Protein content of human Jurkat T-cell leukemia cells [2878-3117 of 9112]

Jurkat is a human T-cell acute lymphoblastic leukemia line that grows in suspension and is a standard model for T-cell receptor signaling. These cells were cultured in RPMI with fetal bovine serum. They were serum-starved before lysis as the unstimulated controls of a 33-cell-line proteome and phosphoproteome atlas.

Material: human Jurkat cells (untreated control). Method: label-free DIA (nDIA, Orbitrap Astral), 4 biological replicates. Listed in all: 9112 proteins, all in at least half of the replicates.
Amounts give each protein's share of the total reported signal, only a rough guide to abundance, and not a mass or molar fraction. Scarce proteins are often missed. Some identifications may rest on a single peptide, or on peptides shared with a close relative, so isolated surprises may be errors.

| gene | accession | description | share (ppm) |
| --- | --- | --- | --- |
| STAM | Q92783 | Signal transducing adapter molecule 1 | 43 |
| C1D | Q13901 | Nuclear nucleic acid-binding protein C1D | 43 |
| SYNRG | Q9UMZ2 | Synergin gamma | 43 |
| ACADS | P16219 | Short-chain specific acyl-CoA dehydrogenase, mitochondrial | 43 |
| UBXN7 | O94888 | UBX domain-containing protein 7 | 43 |
| HSBP1 | O75506 | Heat shock factor-binding protein 1 | 43 |
| TRRAP | Q9Y4A5 | Transformation/transcription domain-associated protein | 43 |
| GLA | P06280 | Alpha-galactosidase A | 43 |
| DHRS4 | Q9BTZ2 | Dehydrogenase/reductase SDR family member 4 | 43 |
| AGGF1 | Q8N302 | Angiogenic factor with G patch and FHA domains 1 | 43 |
| GMPR2 | Q9P2T1 | GMP reductase 2 | 43 |
| GCA | P28676 | Grancalcin | 43 |
| NOL10 | Q9BSC4 | Nucleolar protein 10 | 43 |
| PPIL4 | Q8WUA2 | Peptidyl-prolyl cis-trans isomerase-like 4 | 43 |
| CD81 | P60033 | CD81 antigen | 43 |
| NOL9 | Q5SY16 | Polynucleotide 5'-hydroxyl-kinase NOL9 | 43 |
| PCNX4 | Q63HM2 | Pecanex-like protein 4 | 43 |
| TIMM17B | O60830 | Mitochondrial import inner membrane translocase subunit Tim17-B | 43 |
| PREB | Q9HCU5 | Guanine nucleotide-exchange factor SEC12 | 43 |
| PPP3CA | Q08209 | Protein phosphatase 3 catalytic subunit alpha | 43 |
| MPI | P34949 | Mannose-6-phosphate isomerase | 43 |
| PDXK | O00764 | Pyridoxal kinase | 43 |
| GIMAP1 | Q8WWP7 | GTPase IMAP family member 1 | 43 |
| ARHGEF7 | Q14155 | Rho guanine nucleotide exchange factor 7 | 43 |
| WDR4 | P57081 | tRNA (guanine-N(7)-)-methyltransferase non-catalytic subunit WDR4 | 43 |
| RBPJ | Q06330 | Recombining binding protein suppressor of hairless | 43 |
| C2CD5 | Q86YS7 | C2 domain-containing protein 5 | 43 |
| MYCBP2 | O75592 | E3 ubiquitin-protein ligase MYCBP2 | 43 |
| EI24 | O14681 | Etoposide-induced protein 2.4 homolog | 42 |
| RNF40 | O75150 | E3 ubiquitin-protein ligase BRE1B | 42 |
| CETN1 | Q12798 | Centrin-1 | 42 |
| RBBP5 | Q15291 | Retinoblastoma-binding protein 5 | 42 |
| IFITM3 | Q01628 | Interferon-induced transmembrane protein 3 | 42 |
| PATL1 | Q86TB9 | Protein PAT1 homolog 1 | 42 |
| TUBGCP3 | Q96CW5 | Gamma-tubulin complex component 3 | 42 |
| FBXO22 | Q8NEZ5 | F-box only protein 22 | 42 |
| PEA15 | Q15121 | Astrocytic phosphoprotein PEA-15 | 42 |
| GOSR2 | O14653 | Golgi SNAP receptor complex member 2 | 42 |
| GRIPAP1 | Q4V328 | GRIP1-associated protein 1 | 42 |
| TMEM205 | Q6UW68 | Transmembrane protein 205 | 42 |
| SPG21 | Q9NZD8 | Maspardin | 42 |
| SPAG9 | O60271 | C-Jun-amino-terminal kinase-interacting protein 4 | 42 |
| VPS16 | Q9H269 | Vacuolar protein sorting-associated protein 16 homolog | 42 |
| RABGGTB | P53611 | Geranylgeranyl transferase type-2 subunit beta | 42 |
| MEN1 | O00255 | Menin | 42 |
| PTPRM | P28827 | Receptor-type tyrosine-protein phosphatase mu | 42 |
| PALM2AKAP2 | Q9Y2D5 | PALM2-AKAP2 fusion protein | 42 |
| CLASP2 | O75122 | CLIP-associating protein 2 | 42 |
| FTO | Q9C0B1 | Alpha-ketoglutarate-dependent dioxygenase FTO | 42 |
| GMNN | O75496 | Geminin | 42 |
| MAP4K1 | Q92918 | Mitogen-activated protein kinase kinase kinase kinase 1 | 42 |
| F11R | Q9Y624 | Junctional adhesion molecule A | 42 |
| USP9X | Q93008 | Ubiquitin carboxyl-terminal hydrolase 9X | 42 |
| TRA | P0DTU3 | T cell receptor alpha chain MC.7.G5 | 42 |
| CDK16 | Q00536 | Cyclin-dependent kinase 16 | 42 |
| MRPL23 | Q16540 | Large ribosomal subunit protein uL23m | 42 |
| METTL1 | Q9UBP6 | tRNA (guanine-N(7)-)-methyltransferase | 42 |
| MRPL10 | Q7Z7H8 | Large ribosomal subunit protein uL10m | 42 |
| PPP1R2B | Q6NXS1 | Protein phosphatase inhibitor 2 family member B | 42 |
| TRAPPC5 | Q8IUR0 | Trafficking protein particle complex subunit 5 | 42 |
| PDHX | O00330 | Pyruvate dehydrogenase protein X component, mitochondrial | 42 |
| VAMP7 | P51809 | Vesicle-associated membrane protein 7 | 42 |
| GBP2 | P32456 | Guanylate-binding protein 2 | 42 |
| ICAM2 | P13598 | Intercellular adhesion molecule 2 | 42 |
| MTOR | P42345 | Serine/threonine-protein kinase mTOR | 42 |
| MOB3B | Q86TA1 | MOB kinase activator 3B | 42 |
| CPSF4 | O95639 | Cleavage and polyadenylation specificity factor subunit 4 | 42 |
| RSL24D1 | Q9UHA3 | Probable ribosome biogenesis protein RLP24 | 42 |
| CDK5RAP3 | Q96JB5 | CDK5 regulatory subunit-associated protein 3 | 42 |
| VPS18 | Q9P253 | Vacuolar protein sorting-associated protein 18 homolog | 42 |
| PLK1 | P53350 | Serine/threonine-protein kinase PLK1 | 42 |
| CTSG | P08311 | Cathepsin G | 42 |
| ACOT8 | O14734 | Acyl-coenzyme A thioesterase 8 | 42 |
| DOK2 | O60496 | Docking protein 2 | 42 |
| MRPL27 | Q9P0M9 | Large ribosomal subunit protein bL27m | 42 |
| MED15 | Q96RN5 | Mediator of RNA polymerase II transcription subunit 15 | 42 |
| URB1 | O60287 | Nucleolar pre-ribosomal-associated protein 1 | 41 |
| HMMR | O75330 | Hyaluronan mediated motility receptor | 41 |
| ERG28 | Q9UKR5 | Ergosterol biosynthetic protein 28 homolog | 41 |
| EXOC3 | O60645 | Exocyst complex component 3 | 41 |
| ASCC3 | Q8N3C0 | Activating signal cointegrator 1 complex subunit 3 | 41 |
| SKIC3 | Q6PGP7 | Superkiller complex protein 3 | 41 |
| TXN2 | Q99757 | Thioredoxin, mitochondrial | 41 |
| DDB2 | Q92466 | DNA damage-binding protein 2 | 41 |
| ASH2L | Q9UBL3 | Set1/Ash2 histone methyltransferase complex subunit ASH2 | 41 |
| SKIC2 | Q15477 | Superkiller complex protein 2 | 41 |
| RIDA | P52758 | 2-iminobutanoate/2-iminopropanoate deaminase | 41 |
| RAB33B | Q9H082 | Ras-related protein Rab-33B | 41 |
| AKAP17A | Q02040 | A-kinase anchor protein 17A | 41 |
| SF3B5 | Q9BWJ5 | Splicing factor 3B subunit 5 | 41 |
| ARID1A | O14497 | AT-rich interactive domain-containing protein 1A | 41 |
| NUSAP1 | Q9BXS6 | Nucleolar and spindle-associated protein 1 | 41 |
| COMT | P21964 | Catechol O-methyltransferase | 41 |
| DNAJC10 | Q8IXB1 | DnaJ homolog subfamily C member 10 | 41 |
| BACC1 | Q8IXM2 | BPTF-associated chromatin complex component 1 | 41 |
| DPH5 | Q9H2P9 | Diphthine methyl ester synthase | 41 |
| SATB2 | Q9UPW6 | DNA-binding protein SATB2 | 41 |
| H3C15 | Q71DI3 | Histone H3.2 | 41 |
| KCTD12 | Q96CX2 | BTB/POZ domain-containing protein KCTD12 | 41 |
| RABEP2 | Q9H5N1 | Rab GTPase-binding effector protein 2 | 41 |
| USP4 | Q13107 | Ubiquitin carboxyl-terminal hydrolase 4 | 41 |
| USP3 | Q9Y6I4 | Ubiquitin carboxyl-terminal hydrolase 3 | 41 |
| CBX8 | Q9HC52 | Chromobox protein homolog 8 | 41 |
| PTPN23 | Q9H3S7 | Tyrosine-protein phosphatase non-receptor type 23 | 41 |
| PRKAB1 | Q9Y478 | 5'-AMP-activated protein kinase subunit beta-1 | 41 |
| FLYWCH2 | Q96CP2 | FLYWCH family member 2 | 41 |
| DEF6 | Q9H4E7 | Differentially expressed in FDCP 6 homolog | 41 |
| NFKB1 | P19838 | Nuclear factor NF-kappa-B p105 subunit | 41 |
| INCENP | Q9NQS7 | Inner centromere protein | 41 |
| ANKMY2 | Q8IV38 | Ankyrin repeat and MYND domain-containing protein 2 | 41 |
| DHX29 | Q7Z478 | ATP-dependent RNA helicase DHX29 | 41 |
| STXBP3 | O00186 | Syntaxin-binding protein 3 | 41 |
| NXN | Q6DKJ4 | Nucleoredoxin | 41 |
| MED17 | Q9NVC6 | Mediator of RNA polymerase II transcription subunit 17 | 41 |
| EML3 | Q32P44 | Echinoderm microtubule-associated protein-like 3 | 41 |
| CRK | P46108 | Adapter molecule crk | 41 |
| RP2 | O75695 | Protein XRP2 | 41 |
| VARS2 | Q5ST30 | Valine--tRNA ligase, mitochondrial | 41 |
| STAMBP | O95630 | STAM-binding protein | 41 |
| MRPS26 | Q9BYN8 | Small ribosomal subunit protein mS26 | 41 |
| FAM91A1 | Q658Y4 | Protein FAM91A1 | 41 |
| RABEPK | Q7Z6M1 | Rab9 effector protein with kelch motifs | 41 |
| HSPA13 | P48723 | Heat shock 70 kDa protein 13 | 41 |
| CDCA8 | Q53HL2 | Borealin | 41 |
| CD1B | P29016 | T-cell surface glycoprotein CD1b | 41 |
| ACSS1 | Q9NUB1 | Acetyl-coenzyme A synthetase 2-like, mitochondrial | 41 |
| ABCB7 | O75027 | Iron-sulfur clusters transporter ABCB7, mitochondrial | 40 |
| ARMC10 | Q8N2F6 | Armadillo repeat-containing protein 10 | 40 |
| INIP | Q9NRY2 | SOSS complex subunit C | 40 |
| COA4 | Q9NYJ1 | Cytochrome c oxidase assembly factor 4 homolog, mitochondrial | 40 |
| USP48 | Q86UV5 | Ubiquitin carboxyl-terminal hydrolase 48 | 40 |
| QRICH1 | Q2TAL8 | Transcriptional regulator QRICH1 | 40 |
| PTK7 | Q13308 | Inactive tyrosine-protein kinase 7 | 40 |
| TESC | Q96BS2 | Calcineurin B homologous protein 3 | 40 |
| LZTFL1 | Q9NQ48 | Leucine zipper transcription factor-like protein 1 | 40 |
| FN3KRP | Q9HA64 | Ketosamine-3-kinase | 40 |
| FDXR | P22570 | NADPH:adrenodoxin oxidoreductase, mitochondrial | 40 |
| MBD2 | Q9UBB5 | Methyl-CpG-binding domain protein 2 | 40 |
| GPATCH4 | Q5T3I0 | G patch domain-containing protein 4 | 40 |
| AURKB | Q96GD4 | Aurora kinase B | 40 |
| FERMT3 | Q86UX7 | Fermitin family homolog 3 | 40 |
| THOC5 | Q13769 | THO complex subunit 5 | 40 |
| CPVL | Q9H3G5 | Probable serine carboxypeptidase CPVL | 40 |
| PLCB3 | Q01970 | 1-phosphatidylinositol 4,5-bisphosphate phosphodiesterase beta-3 | 40 |
| HCFC2 | Q9Y5Z7 | Host cell factor 2 | 40 |
| ATP5IF1 | Q9UII2 | ATPase inhibitor, mitochondrial | 40 |
| CD59 | P13987 | CD59 glycoprotein | 40 |
| SEC24B | O95487 | Protein transport protein Sec24B | 40 |
| PUM1 | Q14671 | Pumilio homolog 1 | 40 |
| MAP1S | Q66K74 | Microtubule-associated protein 1S | 40 |
| TCEA2 | Q15560 | Transcription elongation factor A protein 2 | 40 |
| MRFAP1 | Q9Y605 | MORF4 family-associated protein 1 | 40 |
| PPIP5K2 | O43314 | Inositol hexakisphosphate and diphosphoinositol-pentakisphosphate kinase 2 | 40 |
| DLGAP5 | Q15398 | Disks large-associated protein 5 | 40 |
| SGPL1 | O95470 | Sphingosine-1-phosphate lyase 1 | 40 |
| PICALM | Q13492 | Phosphatidylinositol-binding clathrin assembly protein | 40 |
| SPR | P35270 | Sepiapterin reductase | 40 |
| HERC1 | Q15751 | Probable E3 ubiquitin-protein ligase HERC1 | 40 |
| CCNB1 | P14635 | G2/mitotic-specific cyclin-B1 | 40 |
| WDR11 | Q9BZH6 | WD repeat-containing protein 11 | 40 |
| MRPL48 | Q96GC5 | Large ribosomal subunit protein mL48 | 40 |
| MRPL57 | Q9BQC6 | Large ribosomal subunit protein mL63 | 40 |
| XAB2 | Q9HCS7 | Pre-mRNA-splicing factor SYF1 | 40 |
| MPC2 | O95563 | Mitochondrial pyruvate carrier 2 | 40 |
| SNX12 | Q9UMY4 | Sorting nexin-12 | 40 |
| CYB5A | P00167 | Cytochrome b5 | 40 |
| GTF3C1 | Q12789 | General transcription factor 3C polypeptide 1 | 40 |
| PRTFDC1 | Q9NRG1 | Phosphoribosyltransferase domain-containing protein 1 | 40 |
| ATP2B3 | Q16720 | Plasma membrane calcium-transporting ATPase 3 | 40 |
| RBM19 | Q9Y4C8 | Probable RNA-binding protein 19 | 40 |
| NIT1 | Q86X76 | Deaminated glutathione amidase | 40 |
| ALDH1B1 | P30837 | Aldehyde dehydrogenase X, mitochondrial | 40 |
| STX12 | Q86Y82 | Syntaxin-12 | 40 |
| TTC27 | Q6P3X3 | Tetratricopeptide repeat protein 27 | 40 |
| RFT1 | Q96AA3 | Man(5)GlcNAc(2)-PP-dolichol translocation protein RFT1 | 40 |
| TK1 | P04183 | Thymidine kinase, cytosolic | 40 |
| DHX37 | Q8IY37 | Probable ATP-dependent RNA helicase DHX37 | 40 |
| SMARCC2 | Q8TAQ2 | SWI/SNF complex subunit SMARCC2 | 40 |
| RPL36A | P83881 | Large ribosomal subunit protein eL42 | 40 |
| TMEM65 | Q6PI78 | Transmembrane protein 65 | 40 |
| TMEM50A | O95807 | Transmembrane protein 50A | 40 |
| DIDO1 | Q9BTC0 | Death-inducer obliterator 1 | 40 |
| RBM5 | P52756 | RNA-binding protein 5 | 40 |
| HTRA2 | O43464 | Serine protease HTRA2, mitochondrial | 40 |
| YTHDF1 | Q9BYJ9 | YTH domain-containing family protein 1 | 40 |
| ME3 | Q16798 | NADP-dependent malic enzyme, mitochondrial | 40 |
| AGPAT5 | Q9NUQ2 | 1-acyl-sn-glycerol-3-phosphate acyltransferase epsilon | 40 |
| RASSF5 | Q8WWW0 | Ras association domain-containing protein 5 | 39 |
| CDC23 | Q9UJX2 | Cell division cycle protein 23 homolog | 39 |
| USP19 | O94966 | Ubiquitin carboxyl-terminal hydrolase 19 | 39 |
| THAP11 | Q96EK4 | THAP domain-containing protein 11 | 39 |
| MLKL | Q8NB16 | Mixed lineage kinase domain-like protein | 39 |
| DPF2 | Q92785 | Zinc finger protein ubi-d4 | 39 |
| NRBP1 | Q9UHY1 | Nuclear receptor-binding protein | 39 |
| FTSJ1 | Q9UET6 | tRNA (cytidine(32)/guanosine(34)-2'-O)-methyltransferase | 39 |
| ZFP91 | Q96JP5 | E3 ubiquitin-protein ligase ZFP91 | 39 |
| MYO1G | B0I1T2 | Unconventional myosin-Ig | 39 |
| SMARCD1 | Q96GM5 | SWI/SNF-related matrix-associated actin-dependent regulator of chromatin subfamily D member 1 | 39 |
| IPO11 | Q9UI26 | Importin-11 | 39 |
| CDK7 | P50613 | Cyclin-dependent kinase 7 | 39 |
| PARD3 | Q8TEW0 | Partitioning defective 3 homolog | 39 |
| ERGIC3 | Q9Y282 | Endoplasmic reticulum-Golgi intermediate compartment protein 3 | 39 |
| PPP6R1 | Q9UPN7 | Serine/threonine-protein phosphatase 6 regulatory subunit 1 | 39 |
| C17orf75 | Q9HAS0 | Protein Njmu-R1 | 39 |
| ARFGEF1 | Q9Y6D6 | Brefeldin A-inhibited guanine nucleotide-exchange protein 1 | 39 |
| TMEM70 | Q9BUB7 | Transmembrane protein 70, mitochondrial | 39 |
| WDR70 | Q9NW82 | WD repeat-containing protein 70 | 39 |
| TRIM21 | P19474 | E3 ubiquitin-protein ligase TRIM21 | 39 |
| HSD17B11 | Q8NBQ5 | Estradiol 17-beta-dehydrogenase 11 | 39 |
| ABCB10 | Q9NRK6 | ATP-binding cassette sub-family B member 10, mitochondrial | 39 |
| MRPL13 | Q9BYD1 | Large ribosomal subunit protein uL13m | 39 |
| FOCAD | Q5VW36 | Focadhesin | 39 |
| TELO2 | Q9Y4R8 | Telomere length regulation protein TEL2 homolog | 39 |
| TMED5 | Q9Y3A6 | Transmembrane emp24 domain-containing protein 5 | 39 |
| KIF4A | O95239 | Chromosome-associated kinesin KIF4A | 39 |
| NAA20 | P61599 | N-alpha-acetyltransferase 20 | 39 |
| LARP4B | Q92615 | La-related protein 4B | 39 |
| GM2A | P17900 | Ganglioside GM2 activator | 39 |
| VPS13A | Q96RL7 | Intermembrane lipid transfer protein VPS13A | 39 |
| GPD1L | Q8N335 | Glycerol-3-phosphate dehydrogenase 1-like protein | 39 |
| PDRG1 | Q9NUG6 | p53 and DNA damage-regulated protein 1 | 39 |
| BLOC1S2 | Q6QNY1 | Biogenesis of lysosome-related organelles complex 1 subunit 2 | 39 |
| MARCHF5 | Q9NX47 | E3 ubiquitin-protein ligase MARCHF5 | 39 |
| PAWR | Q96IZ0 | PRKC apoptosis WT1 regulator protein | 39 |
| TACC3 | Q9Y6A5 | Transforming acidic coiled-coil-containing protein 3 | 39 |
| GOPC | Q9HD26 | Golgi-associated PDZ and coiled-coil motif-containing protein | 39 |
| WIPF1 | O43516 | WAS/WASL-interacting protein family member 1 | 39 |
| ITGA3 | P26006 | Integrin alpha-3 | 39 |
| POLR1B | Q9H9Y6 | DNA-directed RNA polymerase I subunit RPA2 | 38 |
| ATAD2 | Q6PL18 | ATPase family AAA domain-containing protein 2 | 38 |
| SDHD | O14521 | Succinate dehydrogenase [ubiquinone] cytochrome b small subunit, mitochondrial | 38 |
| IER3IP1 | Q9Y5U9 | Immediate early response 3-interacting protein 1 | 38 |
| SSR3 | Q9UNL2 | Translocon-associated protein subunit gamma | 38 |
| MCAT | Q8IVS2 | Malonyl-CoA-acyl carrier protein transacylase, mitochondrial | 38 |
| CEP170 | Q5SW79 | Centrosomal protein of 170 kDa | 38 |
| PFN2 | P35080 | Profilin-2 | 38 |
| UTP25 | Q68CQ4 | U3 small nucleolar RNA-associated protein 25 homolog | 38 |
| NHLRC2 | Q8NBF2 | NHL repeat-containing protein 2 | 38 |
| SPTLC2 | O15270 | Serine palmitoyltransferase 2 | 38 |
| VTI1B | Q9UEU0 | Vesicle transport through interaction with t-SNAREs homolog 1B | 38 |